RUVBL1 RuvB-like helicase, Felis catus

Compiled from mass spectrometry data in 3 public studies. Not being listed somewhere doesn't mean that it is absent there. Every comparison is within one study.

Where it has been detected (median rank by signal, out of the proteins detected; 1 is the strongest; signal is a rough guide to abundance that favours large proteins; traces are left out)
• oocytes — #530 of 3200 (1 study)
• renal medulla — #670 of 2400 (1 study)
• renal cortex — #810 of 2600 (1 study)
• connective tissue — #1100 of 1800 (1 study)